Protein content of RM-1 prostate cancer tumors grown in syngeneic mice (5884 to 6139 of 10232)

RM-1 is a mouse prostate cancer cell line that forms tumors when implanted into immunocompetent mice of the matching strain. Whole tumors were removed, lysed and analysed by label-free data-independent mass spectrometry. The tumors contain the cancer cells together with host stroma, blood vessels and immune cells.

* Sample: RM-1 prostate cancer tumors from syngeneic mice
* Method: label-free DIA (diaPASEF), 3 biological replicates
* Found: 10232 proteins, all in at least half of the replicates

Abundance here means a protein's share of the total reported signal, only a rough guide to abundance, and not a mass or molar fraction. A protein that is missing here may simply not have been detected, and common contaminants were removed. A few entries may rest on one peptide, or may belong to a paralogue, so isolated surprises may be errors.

D-glucuronyl C5-epimerase (Glce) [Q9EPS3]: 9.5 ppm; WD repeat-containing protein 20 (Wdr20) [Q9D5R2]: 9.5 ppm; Flt3-interacting zinc finger protein 1 (Fiz1) [Q9WTJ4]: 9.4 ppm; ELL-associated factor 1 (Eaf1) [Q9D4C5]: 9.4 ppm; FYVE, RhoGEF and PH domain-containing protein 6 (Fgd6) [Q69ZL1]: 9.4 ppm; Amyloid beta precursor protein binding family B member 2 (Apbb2) [Q9DBR4]: 9.4 ppm; Glycerophosphocholine phosphodiesterase GPCPD1 (Gpcpd1) [Q8C0L9]: 9.4 ppm; Protein FAM234A (Fam234a) [Q8C0Z1]: 9.4 ppm.
Ubiquitin-conjugating enzyme E2 J2 (Ube2j2) [Q6P073]: 9.4 ppm; tRNA methyltransferase 10 homolog A (Trmt10a) [Q8C1Z8]: 9.4 ppm; Mitochondrial genome maintenance exonuclease 1 (Mgme1) [Q9CXC3]: 9.4 ppm; Chromatin-remodeling ATPase INO80 (Ino80) [Q6ZPV2]: 9.4 ppm; Apolipoprotein M (Apom) [Q9Z1R3]: 9.4 ppm; Ig kappa chain V-V region HP 124E1 (P01647): 9.4 ppm; Protein FAM136A (Fam136a) [Q9CR98]: 9.4 ppm; Epoxide hydrolase 1 (Ephx1) [Q9D379]: 9.4 ppm.
Galactose-1-phosphate uridylyltransferase (Galt) [Q03249]: 9.4 ppm; Translation initiation factor IF-3, mitochondrial (Mtif3) [Q9CZD5]: 9.4 ppm; Macoilin (Maco1) [Q7TQE6]: 9.4 ppm; Fibulin-5 (Fbln5) [Q9WVH9]: 9.4 ppm; HSPB1-associated protein 1 (Hspbap1) [Q8BK58]: 9.4 ppm; Coagulation factor X (F10) [O88947]: 9.4 ppm; Chromodomain-helicase-DNA-binding protein 7 (Chd7) [A2AJK6]: 9.4 ppm; Protein phosphatase inhibitor 2 (Ppp1r2) [Q9DCL8]: 9.4 ppm.
tRNA pseudouridine(38/39) synthase (Pus3) [Q9JI38]: 9.3 ppm; AP-4 complex subunit epsilon-1 (Ap4e1) [Q80V94]: 9.3 ppm; Heme A synthase COX15 (Cox15) [Q8BJ03]: 9.3 ppm; mRNA-capping enzyme (Rngtt) [O55236]: 9.3 ppm; Pre-rRNA-processing protein TSR2 homolog (Tsr2) [Q8C8T8]: 9.3 ppm; 1-acylglycerol-3-phosphate O-acyltransferase ABHD5 (Abhd5) [Q9DBL9]: 9.3 ppm; Putative E3 ubiquitin-protein ligase UNKL (Unkl) [Q5FWH2]: 9.3 ppm; DNA-3-methyladenine glycosylase (Mpg) [Q04841]: 9.3 ppm.
E3 ubiquitin-protein ligase RNF31 (Rnf31) [Q924T7]: 9.3 ppm; Membrane-bound transcription factor site-1 protease (Mbtps1) [Q9WTZ2]: 9.3 ppm; Enoyl-CoA hydratase domain-containing protein 3, mitochondrial (Echdc3) [Q9D7J9]: 9.3 ppm; Cathepsin O (Ctso) [Q8BM88]: 9.3 ppm; Catenin alpha-2 (Ctnna2) [Q61301]: 9.3 ppm; NFAT activation molecule 1 (Nfam1) [Q8R4V1]: 9.3 ppm; E3 ubiquitin-protein ligase KCMF1 (Kcmf1) [Q80UY2]: 9.3 ppm; H(+)/Cl(-) exchange transporter 7 (Clcn7) [O70496]: 9.3 ppm.
Plasma membrane calcium-transporting ATPase 2 (Atp2b2) [Q9R0K7]: 9.3 ppm; Ras-interacting protein 1 (Rasip1) [Q3U0S6]: 9.3 ppm; Retinol dehydrogenase 10 (Rdh10) [Q8VCH7]: 9.3 ppm; Protein SCO1 homolog, mitochondrial (Sco1) [Q5SUC9]: 9.3 ppm; Poly [ADP-ribose] polymerase 2 (Parp2) [O88554]: 9.2 ppm; Protein ecdysoneless homolog (Ecd) [Q9CS74]: 9.2 ppm; DnaJ homolog subfamily C member 14 (Dnajc14) [Q921R4]: 9.2 ppm; Serine/threonine-protein phosphatase 6 regulatory ankyrin repeat subunit A (Ankrd28) [Q505D1]: 9.2 ppm.
Nuclear factor related to kappa-B-binding protein (Nfrkb) [Q6PIJ4]: 9.2 ppm; Transmembrane protein 229B (TMEM229B) [Q8BFQ2]: 9.2 ppm; Zinc finger CCHC domain-containing protein 10 (Zcchc10) [Q9CX48]: 9.2 ppm; FYVE and coiled-coil domain-containing protein 1 (Fyco1) [Q8VDC1]: 9.2 ppm; Sphingosine 1-phosphate receptor 2 (S1pr2) [P52592]: 9.2 ppm; Kinesin-like protein KIF1B (Kif1b) [Q60575]: 9.2 ppm; Liprin-alpha-3 (Ppfia3) [P60469]: 9.2 ppm; Folate receptor beta (Folr2) [Q05685]: 9.2 ppm.
Perilipin-1 (Plin1) [Q8CGN5]: 9.2 ppm; Thiosulfate sulfurtransferase/rhodanese-like domain-containing protein 3 (Tstd3) [Q9D0B5]: 9.2 ppm; Bromodomain-containing protein 1 (Brd1) [G5E8P1]: 9.2 ppm; RAB6A-GEF complex partner protein 2 (Rgp1) [Q8BHT7]: 9.2 ppm; Chromodomain-helicase-DNA-binding protein 6 (Chd6) [A3KFM7]: 9.1 ppm; Sodium/bile acid cotransporter 7 (Slc10a7) [Q5PT53]: 9.1 ppm; BLOC-2 complex member HPS6 (Hps6) [Q8BLY7]: 9.1 ppm; Integrator complex subunit 15 (Ints15) [Q8BGA7]: 9.1 ppm.
Phosphatase and actin regulator 1 (Phactr1) [Q2M3X8]: 9.1 ppm; RAD50-interacting protein 1 (Rint1) [Q8BZ36]: 9.1 ppm; Dynein light chain Tctex-type protein 2B (Dynlt2b) [Q9CQ66]: 9.1 ppm; ARL14 effector protein (Arl14ep) [Q8BIX3]: 9.1 ppm; Nuclear exosome regulator NRDE2 (Nrde2) [Q80XC6]: 9.1 ppm; Toll-like receptor 13 (Tlr13) [Q6R5N8]: 9.1 ppm; Cytoplasmic tRNA 2-thiolation protein 1 (Ctu1) [Q99J10]: 9.1 ppm; Leucine-rich melanocyte differentiation-associated protein (Lrmda) [Q9D9B4]: 9.1 ppm.
Transcription termination factor 4, mitochondrial (Mterf4) [Q8BVN4]: 9.1 ppm; Transforming growth factor beta receptor type 3 (Tgfbr3) [O88393]: 9.1 ppm; UDP-glucuronosyltransferase 1A6 (Ugt1a6) [Q64435]: 9.1 ppm; RING finger and CHY zinc finger domain-containing protein 1 (Rchy1) [Q9CR50]: 9.1 ppm; Zinc finger CCHC domain-containing protein 17 (Zcchc17) [Q9ESX4]: 9.1 ppm; Bublin coiled-coil protein (Bbln) [P58686]: 9.1 ppm; Cilia- and flagella-associated protein 36 (Cfap36) [Q8C6E0]: 9.1 ppm; Rap guanine nucleotide exchange factor 2 (Rapgef2) [Q8CHG7]: 9.1 ppm.
Ig heavy chain V region 1-62-3 (Ighv1-62-3/Ighv1-72) [P01754]: 9.1 ppm; TNF receptor-associated factor 6 (Traf6) [P70196]: 9.1 ppm; Sarcalumenin (Srl) [Q7TQ48]: 9.1 ppm, detected in 2 of 3; N-acylglucosamine 2-epimerase (Renbp) [P82343]: 9.1 ppm; NHS-like protein 1 (Nhsl1) [Q8CAF4]: 9 ppm; Spindlin interactor and repressor of chromatin-binding protein (Spindoc) [Q05AH6]: 9 ppm; CREB-regulated transcription coactivator 2 (Crtc2) [Q3U182]: 9 ppm; GTP-binding protein RAD (Rrad) [O88667]: 9 ppm.
Phosphatidate phosphatase LPIN1 (Lpin1) [Q91ZP3]: 9 ppm; Telomerase Cajal body protein 1 (Wrap53) [Q8VC51]: 9 ppm; Coiled-coil domain-containing protein 158 (Ccdc158) [Q8CDI6]: 9 ppm; DNA fragmentation factor subunit alpha (Dffa) [O54786]: 9 ppm; Steroid receptor RNA activator 1 (Sra1) [Q80VJ2]: 9 ppm; Transmembrane protein 41A (Tmem41a) [Q9D8U2]: 9 ppm; Type-1 angiotensin II receptor-associated protein (Agtrap) [Q9WVK0]: 9 ppm; 45 kDa calcium-binding protein (Sdf4) [Q61112]: 9 ppm.
Filamin A-interacting protein 1-like (Filip1l) [Q6P6L0]: 9 ppm; Protein ABHD13 (Abhd13) [Q80UX8]: 9 ppm; Succinate-semialdehyde dehydrogenase, mitochondrial (Aldh5a1) [Q8BWF0]: 9 ppm; Serine/threonine-protein phosphatase 6 regulatory subunit 2 (Ppp6r2) [Q8R3Q2]: 9 ppm; Alpha-globin transcription factor CP2 (Tfcp2) [Q9ERA0]: 9 ppm; Ataxin-1 (Atxn1) [P54254]: 9 ppm; E3 ubiquitin-protein ligase makorin-2 (Mkrn2) [Q9ERV1]: 9 ppm; Immunoglobulin kappa variable 5-48 (Igkv5-48) [P01642]: 8.9 ppm.
DENN domain-containing protein 2B (Dennd2b) [Q924W7]: 8.9 ppm; cGMP-dependent protein kinase 1 (Prkg1) [P0C605]: 8.9 ppm; Akirin-1 (Akirin1) [Q99LF1]: 8.9 ppm; Trinucleotide repeat-containing gene 6B protein (Tnrc6b) [Q8BKI2]: 8.9 ppm; Glucose 1,6-bisphosphate synthase (Pgm2l1) [Q8CAA7]: 8.9 ppm; R3H and coiled-coil domain-containing protein 1 (R3hcc1) [Q8BSI6]: 8.9 ppm; DNA-dependent protein kinase catalytic subunit (Prkdc) [P97313]: 8.9 ppm; Epithelial discoidin domain-containing receptor 1 (Ddr1) [Q03146]: 8.9 ppm.
E3 ubiquitin-protein ligase PDZRN3 (Pdzrn3) [Q69ZS0]: 8.9 ppm; Phospholipid phosphatase 1 (Plpp1) [Q61469]: 8.9 ppm; Aryl hydrocarbon receptor nuclear translocator (Arnt) [P53762]: 8.9 ppm; Angiomotin (Amot) [Q8VHG2]: 8.9 ppm; Selenocysteine lyase (Scly) [Q9JLI6]: 8.9 ppm; Non-lysosomal glucosylceramidase (Gba2) [Q69ZF3]: 8.9 ppm; Abasic site processing protein HMCES (Hmces) [Q8R1M0]: 8.9 ppm; Dolichyl pyrophosphate Man9GlcNAc2 alpha-1,3-glucosyltransferase (Alg6) [Q3TAE8]: 8.9 ppm.
Zinc finger protein 414 (Znf414) [Q9DCK4]: 8.9 ppm; Sorting nexin-21 (Snx21) [Q3UR97]: 8.9 ppm; Condensin-2 complex subunit H2 (Ncaph2) [Q8BSP2]: 8.9 ppm; Myelin protein zero-like protein 1 (Mpzl1) [Q3TEW6]: 8.9 ppm; Intraflagellar transport protein 27 homolog (Ift27) [Q9D0P8]: 8.9 ppm; All trans-polyprenyl-diphosphate synthase PDSS2 (Pdss2) [Q33DR3]: 8.9 ppm; Neutral amino acid transporter A (Slc1a4) [O35874]: 8.9 ppm; Histone RNA hairpin-binding protein (Slbp) [P97440]: 8.9 ppm.
Snurportin-1 (Snupn) [Q80W37]: 8.9 ppm; P2R1A-PPP2R2A-interacting phosphatase regulator 1 (Pabir1) [Q9DB52]: 8.9 ppm; Calcitonin gene-related peptide type 1 receptor (Calcrl) [Q9R1W5]: 8.9 ppm; Inactive ubiquitin thioesterase OTULINL (Otulinl) [Q3TVP5]: 8.8 ppm; Oxaloacetate tautomerase Fahd2a, mitochondrial (Fahd2a) [Q3TC72]: 8.8 ppm; Protein LSM14 homolog B (Lsm14b) [Q8CGC4]: 8.8 ppm; Syntaxin-binding protein 5 (Stxbp5) [Q8K400]: 8.8 ppm; Ig heavy chain V region 93G7 (P01746): 8.8 ppm.
Thymidine kinase 2, mitochondrial (Tk2) [Q9R088]: 8.8 ppm; Vacuolar protein sorting-associated protein 37A (Vps37a) [Q8CHS8]: 8.8 ppm; Receptor-type tyrosine-protein phosphatase gamma (Ptprg) [Q05909]: 8.8 ppm; Glucosaminyl-phosphatidylinositol-acyltransferase PIGW (Pigw) [Q8C398]: 8.8 ppm; Mediator of RNA polymerase II transcription subunit 7 (Med7) [Q9CZB6]: 8.8 ppm; AarF domain-containing protein kinase 1 (Adck1) [Q9D0L4]: 8.8 ppm; GPN-loop GTPase 3 (Gpn3) [Q9D3W4]: 8.8 ppm; Forkhead box protein P1 (Foxp1) [P58462]: 8.8 ppm.
Zinc transporter ZIP11 (Slc39a11) [Q8BWY7]: 8.8 ppm; Arginine/serine-rich coiled-coil protein 2 (Rsrc2) [A2RTL5]: 8.8 ppm; Insulin-like growth factor-binding protein 7 (Igfbp7) [Q61581]: 8.8 ppm; Vitamin K-dependent gamma-carboxylase (Ggcx) [Q9QYC7]: 8.8 ppm; Cytoplasmic dynein 2 light intermediate chain 1 (Dync2li1) [Q8K0T2]: 8.8 ppm; Cyclin-Y (Ccny) [Q8BGU5]: 8.8 ppm; BRCA2-interacting transcriptional repressor EMSY (Emsy) [Q8BMB0]: 8.8 ppm; N-acetylglucosamine-1-phosphotransferase subunit gamma (Gnptg) [Q6S5C2]: 8.8 ppm.
CD9 antigen (Cd9) [P40240]: 8.8 ppm; Rho GTPase-activating protein 35 (Arhgap35) [Q91YM2]: 8.8 ppm; Protein zer-1 homolog (Zer1) [Q80ZJ6]: 8.8 ppm; G1/S-specific cyclin-D1 (Ccnd1) [P25322]: 8.7 ppm; Tyrosine-protein kinase Fer (Fer) [P70451]: 8.7 ppm; Methenyltetrahydrofolate synthase domain-containing protein (Mthfsd) [Q3URQ7]: 8.7 ppm; Protein GPR108 (Gpr108) [Q91WD0]: 8.7 ppm; Histone acetyltransferase KAT2A (Kat2a) [Q9JHD2]: 8.7 ppm.
GTP-binding protein 8 (Gtpbp8) [Q9CY28]: 8.7 ppm; Transmembrane protein 176A (Tmem176a) [Q9DCS1]: 8.7 ppm; Programmed cell death 1 ligand 1 (Cd274) [Q9EP73]: 8.7 ppm; Cysteine-rich protein 2-binding protein (Kat14) [Q8CID0]: 8.7 ppm; Solute carrier family 15 member 4 (Slc15a4) [Q91W98]: 8.7 ppm; Haloacid dehalogenase-like hydrolase domain-containing 5 (Hdhd5) [Q91WM2]: 8.7 ppm; Myocardin-related transcription factor B (Mrtfb) [P59759]: 8.7 ppm; Mitochondrial ubiquitin ligase activator of NFKB 1 (Mul1) [Q8VCM5]: 8.7 ppm.
Ubiquinone biosynthesis O-methyltransferase, mitochondrial (Coq3) [Q8BMS4]: 8.7 ppm; ADP-ribosylation factor-like protein 6 (Arl6) [O88848]: 8.7 ppm; CB1 cannabinoid receptor-interacting protein 1 (Cnrip1) [Q5M8N0]: 8.7 ppm; Protein O-mannosyl-transferase TMEM260 (Tmem260) [Q8BMD6]: 8.6 ppm; Putative tyrosine carboxypeptidase MATCAP2 (Matcap2) [Q7TQE7]: 8.6 ppm, detected in 2 of 3; Maternal embryonic leucine zipper kinase (Melk) [Q61846]: 8.6 ppm; Glucose-6-phosphatase 3 (G6pc3) [Q6NSQ9]: 8.6 ppm; Proton-coupled zinc antiporter SLC30A1 (Slc30a1) [Q60738]: 8.6 ppm.
Transcobalamin-2 (Tcn2) [O88968]: 8.6 ppm; AP-4 complex subunit beta-1 (Ap4b1) [Q9WV76]: 8.6 ppm; GA-binding protein subunit beta-1 (Gabpb1) [Q00420]: 8.6 ppm; Kinesin-like protein KIF23 (Kif23) [E9Q5G3]: 8.6 ppm; Phosphatidylinositol 4,5-bisphosphate 3-kinase catalytic subunit gamma isoform (Pik3cg) [Q9JHG7]: 8.6 ppm; SWI/SNF-related matrix-associated actin-dependent regulator of chromatin subfamily E member 1-related (Hmg20b) [Q9Z104]: 8.6 ppm; Chondroitin sulfate synthase 2 (Chpf) [Q6IQX7]: 8.6 ppm; Neuron navigator 1 (Nav1) [Q8CH77]: 8.6 ppm.
Alpha-1-acid glycoprotein 1 (Orm1) [Q60590]: 8.6 ppm; Ubiquitin carboxyl-terminal hydrolase 36 (Usp36) [B1AQJ2]: 8.6 ppm; Probable thioesterase PNKD (Pnkd) [Q69ZP3]: 8.6 ppm; Probable carboxypeptidase X1 (Cpxm1) [Q9Z100]: 8.6 ppm; Proton-activated chloride channel (Pacc1) [Q9D771]: 8.6 ppm; Atrial natriuretic peptide receptor 1 (Npr1) [P18293]: 8.6 ppm; Endoribonuclease Dicer (Dicer1) [Q8R418]: 8.6 ppm; Transmembrane reductase CYB561D2 (Cyb561d2) [Q9WUE3]: 8.6 ppm.
Unconventional myosin-VIIa (Myo7a) [P97479]: 8.6 ppm; High affinity copper uptake protein 1 (Slc31a1) [Q8K211]: 8.6 ppm; Protein-L-isoaspartate O-methyltransferase domain-containing protein 1 (Pcmtd1) [P59913]: 8.6 ppm; BRCA1-A complex subunit RAP80 (Uimc1) [Q5U5Q9]: 8.6 ppm; Protein N-lysine methyltransferase METTL21D (Vcpkmt) [Q8C436]: 8.6 ppm; Retinoic acid early-inducible protein 1-alpha (Raet1a) [O08602]: 8.6 ppm; HAUS augmin-like complex subunit 8 (Haus8) [Q99L00]: 8.5 ppm; Methionine aminopeptidase 1D, mitochondrial (Metap1d) [Q9CPW9]: 8.5 ppm.
Leupaxin (Lpxn) [Q99N69]: 8.5 ppm; Peroxisomal membrane protein 4 (Pxmp4) [Q9JJW0]: 8.5 ppm; Thioredoxin domain-containing protein 11 (Txndc11) [Q8K2W3]: 8.5 ppm; Diacylglycerol lipase-beta (Daglb) [Q91WC9]: 8.5 ppm; DNA-binding protein Ikaros (Ikzf1) [Q03267]: 8.5 ppm; Serine protease HTRA1 (Htra1) [Q9R118]: 8.5 ppm; Actin-related protein 8 (Actr8) [Q8R2S9]: 8.5 ppm; Inositol polyphosphate 5-phosphatase OCRL (Ocrl) [Q6NVF0]: 8.5 ppm.
Transmembrane protein 101 (Tmem101) [Q91VP7]: 8.5 ppm; XK-related protein 6 (Xkr6) [E9Q6C8]: 8.5 ppm; Frataxin, mitochondrial (Fxn) [O35943]: 8.5 ppm; Zinc finger protein 692 (Znf692) [Q3U381]: 8.5 ppm; Proline-rich protein 14 (Prr14) [Q7TPN9]: 8.5 ppm; Ubiquitin-conjugating enzyme E2 S (Ube2s) [Q921J4]: 8.5 ppm; Interleukin-1 receptor-associated kinase 4 (Irak4) [Q8R4K2]: 8.5 ppm; Protein O-mannosyl-transferase TMTC4 (Tmtc4) [Q8BG19]: 8.5 ppm.
Torsin-2A (Tor2a) [Q8R1J9]: 8.5 ppm; Putative per-hexamer repeat protein 5 (Phxr5) [P08399]: 8.5 ppm; Microsomal triglyceride transfer protein large subunit (Mttp) [O08601]: 8.5 ppm; Sphingosine kinase 2 (Sphk2) [Q9JIA7]: 8.5 ppm; U2 small nuclear ribonucleoprotein auxiliary factor 35 kDa subunit-related protein 2 (Zrsr2) [Q62377]: 8.5 ppm; Huntingtin-interacting protein 1-related protein (Hip1r) [Q9JKY5]: 8.5 ppm; Exocyst complex component 6 (Exoc6) [Q8R313]: 8.5 ppm; DNA polymerase epsilon subunit 2 (Pole2) [O54956]: 8.5 ppm.
Ubiquitin-related modifier 1 (Urm1) [Q9D2P4]: 8.4 ppm; Uncharacterized aarF domain-containing protein kinase 5 (Adck5) [Q80V03]: 8.4 ppm; Serine/threonine-protein kinase/endoribonuclease IRE1 (Ern1) [Q9EQY0]: 8.4 ppm; Retinoic acid early-inducible protein 1-delta (Raet1d) [Q9JI58]: 8.4 ppm; Tripartite motif-containing protein 26 (Trim26) [Q99PN3]: 8.4 ppm; Pleckstrin homology-like domain family B member 2 (Phldb2) [Q8K1N2]: 8.4 ppm; Bifunctional 3'-phosphoadenosine 5'-phosphosulfate synthase 2 (Papss2) [O88428]: 8.4 ppm; Metal-response element-binding transcription factor 2 (Mtf2) [Q02395]: 8.4 ppm.
Angiopoietin-related protein 6 (Angptl6) [Q8R0Z6]: 8.4 ppm; Tetratricopeptide repeat protein 33 (Ttc33) [Q9D6K7]: 8.4 ppm; Neuronal pentraxin receptor (Nptxr) [Q99J85]: 8.4 ppm; Hydroxymethylglutaryl-CoA synthase, mitochondrial (Hmgcs2) [P54869]: 8.4 ppm; Thromboxane-A synthase (Tbxas1) [P36423]: 8.4 ppm; Aldehyde oxidase 1 (Aox1) [O54754]: 8.4 ppm; Cystathionine gamma-lyase (Cth) [Q8VCN5]: 8.4 ppm; Methylmalonyl-CoA epimerase, mitochondrial (Mcee) [Q9D1I5]: 8.4 ppm.
Protein C-ets-1 (Ets1) [P27577]: 8.4 ppm; Max-binding protein MNT (Mnt) [O08789]: 8.4 ppm; Tyrosine-protein kinase SYK (Syk) [P48025]: 8.4 ppm; F-box/LRR-repeat protein 15 (Fbxl15) [Q91W61]: 8.4 ppm; 12S rRNA N(4)-cytidine methyltransferase METTL15 (Mettl15) [Q9DCL4]: 8.4 ppm; ERO1-like protein beta (Ero1b) [Q8R2E9]: 8.4 ppm; Guanylate-binding protein 1 (Gbp1) [Q01514]: 8.4 ppm, detected in 2 of 3; Netrin receptor UNC5B (Unc5b) [Q8K1S3]: 8.3 ppm.
Intraflagellar transport protein 43 homolog (Ift43) [Q9DA69]: 8.3 ppm; UDP-galactose translocator (Slc35a2) [Q9R0M8]: 8.3 ppm; Pleckstrin homology domain-containing family A member 1 (Plekha1) [Q8BUL6]: 8.3 ppm; Transcription factor SOX-13 (Sox13) [Q04891]: 8.3 ppm; Serine/threonine-protein kinase tousled-like 1 (Tlk1) [Q8C0V0]: 8.3 ppm; L-xylulose reductase (Dcxr) [Q91X52]: 8.3 ppm; UDP-N-acetylglucosamine transporter (Slc35a3) [Q8R1T4]: 8.3 ppm; TBC1 domain family member 24 (Tbc1d24) [Q3UUG6]: 8.3 ppm.